MRVI1 Protein MRVI1, Homo sapiens

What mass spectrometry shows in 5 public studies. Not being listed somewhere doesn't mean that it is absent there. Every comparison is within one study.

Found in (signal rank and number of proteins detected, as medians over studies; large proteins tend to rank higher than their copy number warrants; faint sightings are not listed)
• iris — rank 610 of 2800 (1 study)
• kidney tubular epithelial cells — rank 3300 of 9200 (1 study)
• coronary artery smooth muscle cells — rank 2200 of 3800 (1 study)

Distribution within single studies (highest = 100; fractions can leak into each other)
• MHH-CALL-4 cells 100, COG-LL-394h cells 32, COG-LL-355h cells 24, NALL-1 cells 15, down to MN-60 cells 10

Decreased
• large cell carcinoma vs adenocarcinoma, in early-stage non-small cell lung cancer tumours: 1.3× (n=22)